Cdc42bpb Serine/threonine-protein kinase MRCK beta in Mus musculus [Q7TT50] (entries 1 to 159 of 319)

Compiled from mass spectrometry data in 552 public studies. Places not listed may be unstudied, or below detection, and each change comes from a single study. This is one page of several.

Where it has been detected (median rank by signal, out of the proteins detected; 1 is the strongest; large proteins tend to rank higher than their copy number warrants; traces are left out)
intestinal villus — no. 75 of 1000 (1 study)
intestinal smooth muscle — no. 76 of 960 (1 study)
B16 cells — no. 220 of 5600 (1 study)
B16-F10 cells — no. 280 of 7400 (1 study)
intestinal crypt (Paneth cell-enriched) — no. 110 of 1000 (1 study)
MH22a cells — no. 300 of 6300 (1 study)
liver endothelial cells — no. 280 of 4100 (1 study)
glomeruli — no. 430 of 9700 (1 study)
thalamus — no. 450 of 8800 (1 study)
liver sinusoidal endothelial cells — no. 420 of 6500 (1 study)
cardiac endothelial cells — no. 240 of 2100 (1 study)
cardiac outflow tract — no. 470 of 6200 (1 study)
glomerular endothelial cells — no. 390 of 4000 (1 study)
embryo head — no. 560 of 7400 (1 study)
cortical astrocytes — no. 540 of 6500 (1 study)
lung fibroblasts — no. 600 of 7100 (1 study)
cortical neurons (Mus musculus with West Nile virus) — no. 500 of 4800 (1 study)
mesangial cells — no. 470 of 3500 (1 study)
LLC cells — no. 610 of 5500 (1 study)
prefrontal cortex — no. 620 of 5600 (4 studies, 280 to 1400)
forebrain — no. 750 of 7600 (1 study)
ML-1 cells — no. 720 of 7000 (1 study)
podocytes — no. 720 of 5500 (2 studies, 610 to 840)
skin fibroblasts — no. 780 of 5400 (1 study)
kidney glomerulus — no. 1000 of 8800 (1 study)
alveolar macrophages — no. 720 of 4000 (1 study)
cultured hippocampal neurons — no. 800 of 4400 (1 study)
N9 microglia — no. 970 of 6300 (1 study)
diaphragm — no. 980 of 6100 (1 study)
E0771 cells — no. 1000 of 6000 (1 study)
cortico-hippocampal neurons — no. 850 of 3800 (1 study)
medial prefrontal cortex — no. 700 of 2400 (1 study)
iKras PDAC cells — no. 1100 of 5100 (1 study)
gastric epithelial cells — no. 980 of 4400 (1 study)
NSC-34 cells — no. 1200 of 6300 (1 study)
mixed forebrain culture — no. 890 of 3300 (1 study)
bEnd.3 cells — no. 1100 of 5300 (2 studies, 780 to 1500)
cancer-associated fibroblasts — no. 1200 of 5500 (1 study)
MutuDC cells — no. 1300 of 6400 (1 study)
testis — no. 1200 of 5500 (8 studies, middle half 910 to 1700)
quadriceps muscle — no. 1100 of 4200 (2 studies, 900 to 1300)
dentate gyrus — no. 1200 of 4700 (1 study)
pericytes — no. 1200 of 5000 (1 study)
glomerulus — no. 1200 of 5100 (4 studies, 710 to 1600)
KP-1 cells — no. 1000 of 3600 (1 study)
heart left ventricle — no. 1300 of 5000 (3 studies, 800 to 1900)
striatum — no. 1300 of 5700 (7 studies, 490 to 2300)
colon epithelium (Mus musculus with Citrobacter rodentium) — no. 1400 of 6300 (1 study)
tendon — no. 860 of 2300 (1 study)
CGR8 cells — no. 1400 of 6000 (1 study)
midbrain — no. 1300 of 5100 (1 study)
hepatocytes — no. 1500 of 7100 (2 studies, 920 to 2100)
lung — no. 1400 of 5700 (18 studies, middle half 910 to 2200)
hippocampus — no. 1200 of 4400 (36 studies, middle half 990 to 1800)
colon (Mus musculus with Citrobacter rodentium) — no. 1300 of 4700 (1 study)
brain — no. 1300 of 5000 (43 studies, middle half 650 to 1900)
cerebral cortex — no. 1300 of 4800 (14 studies, middle half 760 to 1800)
tenocytes — no. 1500 of 6200 (1 study)
brain endothelial cells — no. 1200 of 4300 (5 studies, 910 to 2600)
mIMCD-3 cells — no. 1400 of 5100 (2 studies, 1200 to 1500)
muscle stem cells — no. 1500 of 5900 (2 studies, 730 to 2200)
neocortex — no. 1400 of 5100 (1 study)
alveolar type 2 cells — no. 1200 of 3700 (1 study)
small intestine — no. 1500 of 6000 (2 studies, 800 to 2200)
cortical GFP-negative cells — no. 1300 of 3900 (2 studies, 1100 to 1400)
lung adenocarcinoma cells — no. 1500 of 5500 (1 study)
frontal cortex — no. 1500 of 5400 (2 studies, 1000 to 1900)
late 2-cell embryo — no. 1500 of 5200 (2 studies, 1400 to 1500)
reprogrammed hepatocytes — no. 1200 of 3800 (1 study)
NIH-3T3 cells — no. 1500 of 5300 (6 studies, 920 to 2300)
thoracic aorta — no. 1800 of 7900 (1 study)
ileum — no. 1600 of 6100 (1 study)
hippocampal neurons — no. 1800 of 7300 (2 studies, 1600 to 1900)
corpus callosum — no. 1500 of 5100 (2 studies)
posterior presomitic mesoderm — no. 1800 of 7400 (1 study)
anterior presomitic mesoderm — no. 1800 of 7500 (1 study)
Paneth cells (Mus musculus with Salmonella enterica) — no. 1400 of 4600 (1 study)
cerebral microvessels — no. 1000 of 2300 (1 study)
Paneth cells — no. 1400 of 4600 (1 study)
somites — no. 1800 of 7500 (1 study)
cortical neurons — no. 1500 of 5200 (8 studies, middle half 570 to 2000)
KPK cells — no. 1300 of 3700 (1 study)
cecum — no. 1400 of 4200 (1 study)
distal colon — no. 1700 of 6000 (1 study)
spinal cord neural stem cells — no. 1600 of 5400 (1 study)
intestinal crypts — no. 1400 of 3800 (2 studies, 990 to 1700)
small intestine epithelium — no. 1400 of 4200 (2 studies, 1200 to 1700)
late 1-cell embryo — no. 1600 of 5200 (2 studies)
submandibular gland — no. 1400 of 3900 (1 study)
right atrium — no. 1700 of 5500 (2 studies, 1500 to 1800)
spleen — no. 1900 of 7000 (10 studies, middle half 1400 to 2700)
proximal colon — no. 1700 of 5900 (1 study)
muscle — no. 1400 of 3500 (1 study)
IMG microglial cells — no. 2000 of 7700 (2 studies, 1200 to 2800)
cortex — no. 1500 of 4200 (1 study)
primary neurons — no. 2200 of 9200 (1 study)
hippocampal CA pyramidal cell layer — no. 1500 of 3800 (1 study)
intestine — no. 2100 of 7600 (3 studies, 1000 to 2400)
skeletal muscle — no. 2100 of 7500 (2 studies, 1500 to 2700)
nucleus accumbens — no. 1400 of 3500 (2 studies, 1100 to 1800)
fibroblasts — no. 1900 of 6400 (2 studies, 570 to 3300)
stomach — no. 2100 of 7700 (3 studies, 1700 to 2200)
liver — no. 1700 of 5100 (77 studies, middle half 1200 to 2300)
kidney — no. 1800 of 5500 (22 studies, middle half 1300 to 2200)
cardiomyocytes — no. 1500 of 3900 (2 studies, 1200 to 1900)
MII oocytes — no. 1800 of 5200 (2 studies)
C2C12 cells — no. 1900 of 6100 (2 studies, 710 to 3100)
neural retina — no. 2000 of 6200 (2 studies, 1400 to 2500)
left atrium — no. 1800 of 5300 (2 studies, 1600 to 2000)
neural stem cells — no. 2000 of 6500 (2 studies, 1900 to 2100)
subcutaneous adipose tissue — no. 2000 of 6200 (2 studies, 1800 to 2200)
Purkinje cells — no. 1300 of 2600 (1 study)
colon epithelial cells — no. 1700 of 4700 (5 studies, 450 to 2300)
spinal cord macrophages — no. 2300 of 8400 (1 study)
visceral adipose tissue — no. 2000 of 6300 (2 studies, 1700 to 2300)
nucleus pulposus — no. 1700 of 4300 (1 study)
lung tumor — no. 1800 of 5000 (2 studies, 840 to 2800)
aorta — no. 1700 of 4600 (2 studies, 1600 to 1800)
cultured microglia — no. 2200 of 7000 (1 study)
pancreatic cancer cells — no. 2200 of 7100 (1 study)
embryonic fibroblasts — no. 2000 of 5900 (22 studies, middle half 1700 to 2400)
kidney medullary cells — no. 1700 of 4200 (1 study)
8-cell embryo — no. 1600 of 3900 (2 studies, 1600 to 1700)
pancreatic cancer organoids — no. 1900 of 5100 (1 study)
LM3 cells — no. 2000 of 5800 (1 study)
hypothalamus — no. 2000 of 6000 (7 studies, 800 to 3300)
spermatogonia — no. 2000 of 5900 (2 studies, 1600 to 2400)
colon — no. 1700 of 3900 (9 studies, middle half 1500 to 2100)
cortical thymic epithelial cells — no. 1500 of 2900 (1 study)
dentate gyrus granule cell layer — no. 1600 of 3700 (1 study)
TtT/GF cells — no. 1200 of 2000 (1 study)
head — no. 2100 of 5800 (1 study)
aortic root — no. 1300 of 2400 (1 study)
round spermatids — no. 2000 of 5200 (1 study)
hippocampal slice culture — no. 1100 of 1800 (1 study)
bone marrow-derived macrophages — no. 2200 of 6200 (8 studies, middle half 1500 to 3000)
soleus muscle — no. 1900 of 5000 (2 studies, 600 to 3300)
Hepa 1-6 cells — no. 2400 of 7800 (1 study)
ovary — no. 2300 of 6900 (2 studies, 670 to 4000)
epididymal white adipose tissue — no. 2100 of 5500 (4 studies, 1600 to 2800)
small cell lung cancer cells — no. 2100 of 5700 (1 study)
cortical cultures — no. 1800 of 4200 (1 study)
lung neutrophils — no. 1700 of 3800 (1 study)
heart — no. 1900 of 4700 (16 studies, middle half 1400 to 2900)
mini-oocytes — no. 2200 of 6000 (1 study)
retina — no. 1900 of 4500 (9 studies, middle half 1400 to 2300)
olfactory bulb — no. 1800 of 3600 (3 studies, 1300 to 2400)
liver-recruited macrophages — no. 2000 of 4600 (1 study)
pulmonary artery smooth muscle cells — no. 1400 of 2200 (1 study)
cerebellum — no. 2200 of 5700 (8 studies, middle half 2000 to 2400)
brown adipose tissue — no. 2000 of 4700 (8 studies, middle half 1500 to 2500)
MIN6 cells — no. 2200 of 5600 (2 studies, 1700 to 2700)
sublingual gland — no. 1800 of 3900 (1 study)
pancreas — no. 2500 of 7000 (3 studies, 590 to 3400)
full-grown oocytes — no. 1900 of 3800 (2 studies, 1800 to 1900)
forebrain excitatory neurons — no. 2100 of 4700 (1 study)
neural progenitor cells — no. 2100 of 4600 (2 studies, 1600 to 2600)
abscess interface (Mus musculus with Staphylococcus aureus) — no. 1400 of 2200 (1 study)
kidney (Mus musculus with Mouse kidney parvovirus) — no. 1400 of 2100 (1 study)